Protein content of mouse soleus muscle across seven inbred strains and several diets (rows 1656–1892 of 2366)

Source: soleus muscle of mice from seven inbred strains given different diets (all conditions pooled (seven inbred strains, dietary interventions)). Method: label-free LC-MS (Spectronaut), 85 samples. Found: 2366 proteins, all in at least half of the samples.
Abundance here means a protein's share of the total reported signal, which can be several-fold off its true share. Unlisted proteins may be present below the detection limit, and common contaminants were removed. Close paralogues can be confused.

| gene | accession | protein | amount (ppm) | seen in |
| --- | --- | --- | --- | --- |
| Gpd2 | Q64521 | Glycerol-3-phosphate dehydrogenase, mitochondrial | 6.9 | 74/85 |
| Lmod3 | E9QA62 | Leiomodin-3 | 6.9 | 81/85 |
| Chmp2a | Q9DB34 | Charged multivesicular body protein 2a | 6.9 | 72/85 |
| P01631 | P01631 | Ig kappa chain V-II region 26-10 | 6.9 | 58/85 |
| Cnpy3 | Q9DAU1 | Protein canopy homolog 3 | 6.9 | 80/85 |
| Setd7 | Q8VHL1 | Histone-lysine N-methyltransferase SETD7 | 6.9 | 76/85 |
| Acot10/Acot9 | Q32MW3 | Acyl-coenzyme A thioesterase 10, mitochondrial | 6.8 | 83/85 |
| Sparcl1 | P70663 | SPARC-like protein 1 | 6.8 | 81/85 |
| Ube2i | P63280 | SUMO-conjugating enzyme UBC9 | 6.8 | 84/85 |
| Mpp1 | P70290 | 55 kDa erythrocyte membrane protein | 6.8 | 84/85 |
| Gpc1 | Q9QZF2 | Glypican-1 | 6.8 | 76/85 |
| Lpl | P11152 | Lipoprotein lipase | 6.8 | 70/85 |
| Ppp3ca | P63328 | Protein phosphatase 3 catalytic subunit alpha | 6.8 | 61/85 |
| Mydgf | Q9CPT4 | Myeloid-derived growth factor | 6.8 | 69/85 |
| C8a | Q8K182 | Complement component C8 alpha chain | 6.8 | 72/85 |
| Myadm | O35682 | Myeloid-associated differentiation marker | 6.8 | 83/85 |
| Aldh9a1 | Q9JLJ2 | 4-trimethylaminobutyraldehyde dehydrogenase | 6.7 | 78/85 |
| Flnb | Q80X90 | Filamin-B | 6.7 | 83/85 |
| Phykpl | Q8R1K4 | 5-phosphohydroxy-L-lysine phospho-lyase | 6.7 | 80/85 |
| Mrps34 | Q9JIK9 | Small ribosomal subunit protein mS34 | 6.7 | 77/85 |
| Kif5b | Q61768 | Kinesin-1 heavy chain | 6.6 | 78/85 |
| Tardbp | Q921F2 | TAR DNA-binding protein 43 | 6.6 | 82/85 |
| Ank3 | G5E8K5 | Ankyrin-3 | 6.6 | 80/85 |
| Gfm1 | Q8K0D5 | Elongation factor G, mitochondrial | 6.6 | 80/85 |
| Eps15l1 | Q60902 | Epidermal growth factor receptor substrate 15-like 1 | 6.6 | 76/85 |
| Hdhd3 | Q9CYW4 | Haloacid dehalogenase-like hydrolase domain-containing protein 3 | 6.6 | 67/85 |
| Arpc1b | Q9WV32 | Actin-related protein 2/3 complex subunit 1B | 6.6 | 78/85 |
| Dglucy | Q8BH86 | D-glutamate cyclase, mitochondrial | 6.6 | 85/85 |
| Hars1 | Q61035 | Histidine--tRNA ligase, cytoplasmic | 6.5 | 67/85 |
| Ccdc9 | Q8VC31 | Coiled-coil domain-containing protein 9 | 6.5 | 61/85 |
| Cbx3 | P23198 | Chromobox protein homolog 3 | 6.5 | 80/85 |
| Arcn1 | Q5XJY5 | Coatomer subunit delta | 6.5 | 81/85 |
| Lyve1 | Q8BHC0 | Lymphatic vessel endothelial hyaluronic acid receptor 1 | 6.5 | 57/85 |
| Acad9 | Q8JZN5 | Complex I assembly factor ACAD9, mitochondrial | 6.5 | 81/85 |
| Ptbp1 | P17225 | Polypyrimidine tract-binding protein 1 | 6.5 | 82/85 |
| Srsf5 | O35326 | Serine/arginine-rich splicing factor 5 | 6.5 | 71/85 |
| Guk1 | Q64520 | Guanylate kinase | 6.4 | 74/85 |
| Hscb | Q8K3A0 | Iron-sulfur cluster co-chaperone protein HscB | 6.4 | 85/85 |
| Mtfr1l | Q9CWE0 | Mitochondrial fission regulator 1-like | 6.4 | 74/85 |
| Snrpa | Q62189 | U1 small nuclear ribonucleoprotein A | 6.4 | 84/85 |
| Rab6a | P35279 | Ras-related protein Rab-6A | 6.4 | 66/85 |
| Dusp29 | Q8BK84 | Dual specificity phosphatase 29 | 6.4 | 68/85 |
| Vamp1 | Q62442 | Vesicle-associated membrane protein 1 | 6.4 | 63/85 |
| Copa | Q8CIE6 | Coatomer subunit alpha | 6.4 | 71/85 |
| Psmd6 | Q99JI4 | 26S proteasome non-ATPase regulatory subunit 6 | 6.4 | 85/85 |
| Ube2d1 | P61080 | Ubiquitin-conjugating enzyme E2 D1 | 6.3 | 68/85 |
| Clns1a | Q61189 | Methylosome subunit pICln | 6.3 | 69/85 |
| Eps15 | P42567 | Epidermal growth factor receptor substrate 15 | 6.3 | 78/85 |
| Rpl10 | Q6ZWV3 | Large ribosomal subunit protein uL16 | 6.3 | 76/85 |
| Apmap | Q9D7N9 | Adipocyte plasma membrane-associated protein | 6.3 | 75/85 |
| Ppt1 | O88531 | Palmitoyl-protein thioesterase 1 | 6.3 | 57/85 |
| Igbp1 | Q61249 | Immunoglobulin-binding protein 1 | 6.3 | 79/85 |
| Pdcl3 | Q8BVF2 | Phosducin-like protein 3 | 6.3 | 78/85 |
| Tpp1 | O89023 | Tripeptidyl-peptidase 1 | 6.3 | 79/85 |
| Ttc38 | A3KMP2 | Tetratricopeptide repeat protein 38 | 6.3 | 80/85 |
| Eif3f | Q9DCH4 | Eukaryotic translation initiation factor 3 subunit F | 6.2 | 85/85 |
| Esam | Q925F2 | Endothelial cell-selective adhesion molecule | 6.2 | 83/85 |
| Pptc7 | Q6NVE9 | Protein phosphatase PTC7 homolog | 6.2 | 85/85 |
| Prxl2b | Q9DB60 | Prostamide/prostaglandin F synthase | 6.2 | 82/85 |
| Yars1 | Q91WQ3 | Tyrosine--tRNA ligase, cytoplasmic | 6.2 | 79/85 |
| Hddc3 | Q9D114 | Guanosine-3',5'-bis(diphosphate) 3'-pyrophosphohydrolase MESH1 | 6.2 | 60/85 |
| Nudcd2 | Q9CQ48 | NudC domain-containing protein 2 | 6.2 | 72/85 |
| Tmx4 | Q8C0L0 | Thioredoxin-related transmembrane protein 4 | 6.2 | 84/85 |
| Zfand6 | Q9DCH6 | AN1-type zinc finger protein 6 | 6.2 | 66/85 |
| COA4 | Q8BT51 | Cytochrome c oxidase assembly factor 4 homolog, mitochondrial | 6.2 | 55/85 |
| Phospho1 | Q8R2H9 | Phosphoethanolamine/phosphocholine phosphatase | 6.2 | 75/85 |
| Psmc5 | P62196 | 26S proteasome regulatory subunit 8 | 6.1 | 85/85 |
| Pacsin2 | Q9WVE8 | Protein kinase C and casein kinase substrate in neurons protein 2 | 6.1 | 80/85 |
| Mtres1 | Q9CQF4 | Mitochondrial transcription rescue factor 1 | 6.1 | 66/85 |
| Nras/Kras/Hras | P08556 | GTPase NRas | 6.1 | 52/85 |
| Enpep | P16406 | Glutamyl aminopeptidase | 6.1 | 77/85 |
| Enoph1 | Q8BGB7 | Enolase-phosphatase E1 | 6.1 | 81/85 |
| Rilp | Q5ND29 | Rab-interacting lysosomal protein | 6.1 | 77/85 |
| Vti1a | O89116 | Vesicle transport through interaction with t-SNAREs homolog 1A | 6.1 | 66/85 |
| Ube2g1 | P62254 | Ubiquitin-conjugating enzyme E2 G1 | 6.1 | 77/85 |
| Tomm34 | Q9CYG7 | Mitochondrial import receptor subunit TOM34 | 6.1 | 72/85 |
| Dnajc8 | Q6NZB0 | DnaJ homolog subfamily C member 8 | 6.1 | 64/85 |
| Tsfm | Q9CZR8 | Elongation factor Ts, mitochondrial | 6.1 | 75/85 |
| Map2k3 | O09110 | Dual specificity mitogen-activated protein kinase kinase 3 | 6 | 84/85 |
| Xirp2 | Q4U4S6 | Xin actin-binding repeat-containing protein 2 | 6 | 79/85 |
| Cnpy4 | Q8BQ47 | Protein canopy homolog 4 | 6 | 77/85 |
| Syne2 | Q6ZWQ0 | Nesprin-2 | 6 | 81/85 |
| Fkbp10 | Q61576 | Peptidyl-prolyl cis-trans isomerase FKBP10 | 6 | 73/85 |
| Plxdc2 | Q9DC11 | Plexin domain-containing protein 2 | 6 | 85/85 |
| Rtn4ip1 | Q924D0 | NAD(P)H oxidoreductase RTN4IP1, mitochondrial | 6 | 64/85 |
| Me3 | Q8BMF3 | NADP-dependent malic enzyme, mitochondrial | 6 | 81/85 |
| Twf1 | Q91YR1 | Twinfilin-1 | 6 | 82/85 |
| Septin11 | Q8C1B7 | Septin-11 | 6 | 80/85 |
| Cct6a | P80317 | T-complex protein 1 subunit zeta | 6 | 85/85 |
| Rbp4 | Q00724 | Retinol-binding protein 4 | 6 | 71/85 |
| Cd38 | P56528 | ADP-ribosyl cyclase/cyclic ADP-ribose hydrolase 1 | 5.9 | 58/85 |
| D2hgdh | Q8CIM3 | D-2-hydroxyglutarate dehydrogenase, mitochondrial | 5.9 | 73/85 |
| Apeh | Q8R146 | Acylamino-acid-releasing enzyme | 5.9 | 70/85 |
| Ykt6 | Q9CQW1 | Synaptobrevin homolog YKT6 | 5.9 | 85/85 |
| Pitrm1 | Q8K411 | Presequence protease, mitochondrial | 5.9 | 67/85 |
| Coq6 | Q8R1S0 | Ubiquinone biosynthesis monooxygenase COQ6, mitochondrial | 5.8 | 83/85 |
| Rexo2 | Q9D8S4 | Oligoribonuclease, mitochondrial | 5.8 | 49/85 |
| Cadm4 | Q8R464 | Cell adhesion molecule 4 | 5.8 | 48/85 |
| Fscn1 | Q61553 | Fascin | 5.8 | 84/85 |
| Cmc1 | Q9CPZ8 | COX assembly mitochondrial protein homolog | 5.8 | 73/85 |
| Psmd13 | Q9WVJ2 | 26S proteasome non-ATPase regulatory subunit 13 | 5.8 | 84/85 |
| Apool | Q78IK4 | MICOS complex subunit Mic27 | 5.8 | 81/85 |
| Mcrip1 | Q3UGS4 | Mapk-regulated corepressor-interacting protein 1 | 5.7 | 65/85 |
| Nudt3 | Q9JI46 | Diphosphoinositol polyphosphate phosphohydrolase 1 | 5.7 | 58/85 |
| Hnrnpa0 | Q9CX86 | Heterogeneous nuclear ribonucleoprotein A0 | 5.7 | 80/85 |
| Coro1c | Q9WUM4 | Coronin-1C | 5.7 | 84/85 |
| Nde1 | Q9CZA6 | Nuclear distribution protein nudE homolog 1 | 5.7 | 77/85 |
| Paics | Q9DCL9 | Bifunctional phosphoribosylaminoimidazole carboxylase/phosphoribosylaminoimidazole succinocarboxamide synthetase | 5.7 | 74/85 |
| Adi1 | Q99JT9 | Acireductone dioxygenase | 5.7 | 70/85 |
| Snw1 | Q9CSN1 | SNW domain-containing protein 1 | 5.7 | 81/85 |
| Ndufaf4 | Q9D1H6 | NADH dehydrogenase [ubiquinone] 1 alpha subcomplex assembly factor 4 | 5.7 | 78/85 |
| Dync1li1 | Q8R1Q8 | Cytoplasmic dynein 1 light intermediate chain 1 | 5.7 | 82/85 |
| Psmd1 | Q3TXS7 | 26S proteasome non-ATPase regulatory subunit 1 | 5.7 | 83/85 |
| Uros | P51163 | Uroporphyrinogen-III synthase | 5.7 | 76/85 |
| Spta1 | P08032 | Spectrin alpha chain, erythrocytic 1 | 5.7 | 72/85 |
| Pdcd6 | P12815 | Programmed cell death protein 6 | 5.6 | 75/85 |
| Copb2 | O55029 | Coatomer subunit beta' | 5.6 | 67/85 |
| Col18a1 | P39061 | Collagen alpha-1(XVIII) chain | 5.6 | 85/85 |
| Htra2 | Q9JIY5 | Serine protease HTRA2, mitochondrial | 5.6 | 71/85 |
| P01878 | P01878 | Ig alpha chain C region | 5.6 | 70/85 |
| Q8VE95 | Q8VE95 | UPF0598 protein C8orf82 homolog | 5.6 | 75/85 |
| Pi16 | Q9ET66 | Peptidase inhibitor 16 | 5.6 | 72/85 |
| Grcc10 | O35127 | Protein C10 | 5.5 | 76/85 |
| Parvb | Q9ES46 | Beta-parvin | 5.5 | 69/85 |
| Etf1 | Q8BWY3 | Eukaryotic peptide chain release factor subunit 1 | 5.5 | 76/85 |
| Mtarc2 | Q922Q1 | Mitochondrial amidoxime reducing component 2 | 5.5 | 77/85 |
| Spag9 | Q58A65 | C-Jun-amino-terminal kinase-interacting protein 4 | 5.5 | 77/85 |
| Islr | Q6GU68 | Immunoglobulin superfamily containing leucine-rich repeat protein | 5.5 | 82/85 |
| Pitpna | P53810 | Phosphatidylinositol transfer protein alpha isoform | 5.5 | 76/85 |
| Cpne1 | Q8C166 | Copine-1 | 5.5 | 80/85 |
| Map1b | P14873 | Microtubule-associated protein 1B | 5.5 | 78/85 |
| Grn | P28798 | Progranulin | 5.5 | 75/85 |
| Ceacam1 | P31809 | Cell adhesion molecule CEACAM1 | 5.5 | 61/85 |
| Cops7a | Q9CZ04 | COP9 signalosome complex subunit 7a | 5.5 | 72/85 |
| Scn1b | P97952 | Sodium channel regulatory subunit beta-1 | 5.4 | 57/85 |
| Ppif | Q99KR7 | Peptidyl-prolyl cis-trans isomerase F, mitochondrial | 5.4 | 57/85 |
| Necap2 | Q9D1J1 | Adaptin ear-binding coat-associated protein 2 | 5.4 | 63/85 |
| Memo1 | Q91VH6 | Protein MEMO1 | 5.4 | 85/85 |
| Nln | Q91YP2 | Neurolysin, mitochondrial | 5.4 | 77/85 |
| Rabggta | Q9JHK4 | Geranylgeranyl transferase type-2 subunit alpha | 5.4 | 63/85 |
| Gna11/Gnaq | P21278 | Guanine nucleotide-binding protein subunit alpha-11 | 5.4 | 73/85 |
| Ppm1g | Q61074 | Protein phosphatase 1G | 5.4 | 81/85 |
| Fmo1 | P50285 | Flavin-containing monooxygenase 1 | 5.4 | 82/85 |
| Wipf1 | Q8K1I7 | WAS/WASL-interacting protein family member 1 | 5.4 | 44/85 |
| Susd2 | Q9DBX3 | Sushi domain-containing protein 2 | 5.4 | 74/85 |
| Ryr1 | E9PZQ0 | Ryanodine receptor 1 | 5.3 | 68/85 |
| Eng | Q63961 | Endoglin | 5.3 | 70/85 |
| Borcs7 | Q9CRC6 | BLOC-1-related complex subunit 7 | 5.3 | 78/85 |
| Ppp1cc | P63087 | Serine/threonine-protein phosphatase PP1-gamma catalytic subunit | 5.3 | 70/85 |
| Slc16a3 | P57787 | Monocarboxylate transporter 4 | 5.3 | 71/85 |
| Atp6v0d1 | P51863 | V-type proton ATPase subunit d 1 | 5.3 | 77/85 |
| Blmh | Q8R016 | Bleomycin hydrolase | 5.3 | 70/85 |
| Ctsa | P16675 | Lysosomal protective protein | 5.3 | 76/85 |
| Ube2h | P62257 | Ubiquitin-conjugating enzyme E2 H | 5.2 | 85/85 |
| Tfrc | Q62351 | Transferrin receptor protein 1 | 5.2 | 84/85 |
| Ctsl | P06797 | Procathepsin L | 5.2 | 59/85 |
| Vasp | P70460 | Vasodilator-stimulated phosphoprotein | 5.2 | 76/85 |
| Psmd11 | Q8BG32 | 26S proteasome non-ATPase regulatory subunit 11 | 5.2 | 85/85 |
| Ncam1 | P13595 | Neural cell adhesion molecule 1 | 5.2 | 56/85 |
| Ctsc | P97821 | Dipeptidyl peptidase 1 | 5.2 | 51/85 |
| Ccdc91 | Q9D8L5 | Coiled-coil domain-containing protein 91 | 5.1 | 83/85 |
| Aldh1l2/Aldh1l1 | Q8K009 | Mitochondrial 10-formyltetrahydrofolate dehydrogenase | 5.1 | 65/85 |
| Dbt | P53395 | Lipoamide acyltransferase component of branched-chain alpha-keto acid dehydrogenase complex, mitochondrial | 5.1 | 85/85 |
| Ssb | P32067 | Lupus La protein homolog | 5.1 | 84/85 |
| Sult1a1 | P52840 | Sulfotransferase 1A1 | 5.1 | 63/85 |
| Pak2 | Q8CIN4 | Serine/threonine-protein kinase PAK 2 | 5.1 | 62/85 |
| Rab5b | P61021 | Ras-related protein Rab-5B | 5.1 | 68/85 |
| Aarsd1 | Q3THG9 | Alanyl-tRNA editing protein Aarsd1 | 5.1 | 61/85 |
| Tomm70 | Q9CZW5 | Mitochondrial import receptor subunit TOM70 | 5 | 51/85 |
| Rab21 | P35282 | Ras-related protein Rab-21 | 5 | 62/85 |
| Cbr3 | Q8K354 | Carbonyl reductase [NADPH] 3 | 5 | 63/85 |
| Rnaset2a/Rnaset2b | C0HKG5 | Ribonuclease T2-A | 5 | 81/85 |
| Fkbp9 | Q9Z247 | Peptidyl-prolyl cis-trans isomerase FKBP9 | 5 | 63/85 |
| Nceh1 | Q8BLF1 | Neutral cholesterol ester hydrolase 1 | 5 | 63/85 |
| Acot9 | Q9R0X4 | Acyl-coenzyme A thioesterase 9, mitochondrial | 5 | 77/85 |
| Eprs1 | Q8CGC7 | Bifunctional glutamate/proline--tRNA ligase | 5 | 83/85 |
| Serpina10 | Q8R121 | Protein Z-dependent protease inhibitor | 4.9 | 77/85 |
| Twf2 | Q9Z0P5 | Twinfilin-2 | 4.9 | 80/85 |
| Rtcb | Q99LF4 | RNA-splicing ligase RtcB homolog | 4.9 | 72/85 |
| Lancl2 | Q9JJK2 | LanC-like protein 2 | 4.9 | 75/85 |
| Pin4 | Q9CWW6 | Peptidyl-prolyl cis-trans isomerase NIMA-interacting 4 | 4.9 | 83/85 |
| Hcls1 | P49710 | Hematopoietic lineage cell-specific protein | 4.9 | 74/85 |
| Kif5c/Kif5b | P28738 | Kinesin heavy chain isoform 5C | 4.9 | 70/85 |
| Psme3 | P61290 | Proteasome activator complex subunit 3 | 4.9 | 68/85 |
| Hp1bp3 | Q3TEA8 | Heterochromatin protein 1-binding protein 3 | 4.9 | 73/85 |
| Fuom | Q8R2K1 | Fucose mutarotase | 4.9 | 80/85 |
| Serf2 | P84102 | Small EDRK-rich factor 2 | 4.9 | 51/85 |
| Safb | D3YXK2 | Scaffold attachment factor B1 | 4.9 | 68/85 |
| Naprt | Q8CC86 | Nicotinate phosphoribosyltransferase | 4.9 | 76/85 |
| Pam16 | Q9CQV1 | Mitochondrial import inner membrane translocase subunit TIM16 | 4.8 | 73/85 |
| Tubal3 | Q3UX10 | Tubulin alpha chain-like 3 | 4.8 | 51/85 |
| Dbn1 | Q9QXS6 | Drebrin | 4.8 | 61/85 |
| Rpl29 | P47915 | Large ribosomal subunit protein eL29 | 4.8 | 74/85 |
| Psmb5 | O55234 | Proteasome subunit beta type-5 | 4.8 | 71/85 |
| Rpia | P47968 | Ribose-5-phosphate isomerase | 4.8 | 81/85 |
| Asph | Q8BSY0 | Aspartyl/asparaginyl beta-hydroxylase | 4.8 | 45/85 |
| Brk1 | Q91VR8 | Protein BRICK1 | 4.8 | 73/85 |
| Psmb3 | Q9R1P1 | Proteasome subunit beta type-3 | 4.8 | 85/85 |
| Hmbs | P22907 | Porphobilinogen deaminase | 4.8 | 85/85 |
| Napa | Q9DB05 | Alpha-soluble NSF attachment protein | 4.8 | 72/85 |
| Basp1 | Q91XV3 | Brain acid soluble protein 1 | 4.8 | 82/85 |
| Mtfp1 | Q9CRB8 | Mitochondrial fission process protein 1 | 4.8 | 59/85 |
| Rpl18a | P62717 | Large ribosomal subunit protein eL20 | 4.7 | 57/85 |
| Ptgfrn | Q9WV91 | Prostaglandin F2 receptor negative regulator | 4.7 | 72/85 |
| Tmed5 | Q9CXE7 | Transmembrane emp24 domain-containing protein 5 | 4.7 | 64/85 |
| Selenom | Q8VHC3 | Selenoprotein M | 4.7 | 75/85 |
| Prrc2c | Q3TLH4 | Protein PRRC2C | 4.7 | 80/85 |
| Tcea1 | P10711 | Transcription elongation factor A protein 1 | 4.7 | 55/85 |
| Dynll1/Dynll2 | P63168 | Dynein light chain 1, cytoplasmic | 4.7 | 78/85 |
| Pdpr | Q7TSQ8 | Pyruvate dehydrogenase phosphatase regulatory subunit, mitochondrial | 4.7 | 81/85 |
| Echdc1 | Q9D9V3 | Ethylmalonyl-CoA decarboxylase | 4.7 | 55/85 |
| Pcp4 | P63054 | Calmodulin regulator protein PCP4 | 4.7 | 49/85 |
| Tomm22 | Q9CPQ3 | Mitochondrial import receptor subunit TOM22 homolog | 4.7 | 77/85 |
| Calm4 | Q9JM83 | Calmodulin-4 | 4.7 | 58/85 |
| Prmt1 | Q9JIF0 | Protein arginine N-methyltransferase 1 | 4.7 | 68/85 |
| Smndc1 | Q8BGT7 | Survival of motor neuron-related-splicing factor 30 | 4.6 | 70/85 |
| Commd3 | Q63829 | COMM domain-containing protein 3 | 4.6 | 61/85 |
| Sec23a | Q01405 | Protein transport protein Sec23A | 4.6 | 76/85 |
| Ap2a1 | P17426 | AP-2 complex subunit alpha-1 | 4.6 | 66/85 |
| Coro1b | Q9WUM3 | Coronin-1B | 4.6 | 81/85 |
| Psma2 | P49722 | Proteasome subunit alpha type-2 | 4.6 | 58/85 |
| Tbcb | Q9D1E6 | Tubulin-folding cofactor B | 4.6 | 60/85 |
| Myg1 | Q9JK81 | MYG1 exonuclease | 4.6 | 82/85 |
| Psmd2 | Q8VDM4 | 26S proteasome non-ATPase regulatory subunit 2 | 4.6 | 85/85 |
| Ppp1r11 | Q8K1L5 | E3 ubiquitin-protein ligase PPP1R11 | 4.6 | 64/85 |
| Ndufa11 | Q9D8B4 | NADH dehydrogenase [ubiquinone] 1 alpha subcomplex subunit 11 | 4.6 | 55/85 |
| Slc25a20 | Q9Z2Z6 | Mitochondrial carnitine/acylcarnitine carrier protein | 4.5 | 52/85 |
| Cfdp1 | O88271 | Craniofacial development protein 1 | 4.5 | 61/85 |
| Fitm1 | Q91V79 | Fat storage-inducing transmembrane protein 1 | 4.5 | 71/85 |
| Lancl1 | O89112 | Glutathione S-transferase LANCL1 | 4.5 | 60/85 |
| Tpr | F6ZDS4 | Nucleoprotein TPR | 4.5 | 80/85 |
| U2af2 | P26369 | Splicing factor U2AF 65 kDa subunit | 4.5 | 65/85 |
| Purb | O35295 | Transcriptional regulator protein Pur-beta | 4.5 | 60/85 |
| Sirt2 | Q8VDQ8 | NAD-dependent protein deacetylase sirtuin-2 | 4.5 | 79/85 |
| Syn2 | Q64332 | Synapsin-2 | 4.5 | 53/85 |
| Aldh7a1 | Q9DBF1 | Alpha-aminoadipic semialdehyde dehydrogenase | 4.5 | 66/85 |
| Copb1 | Q9JIF7 | Coatomer subunit beta | 4.4 | 79/85 |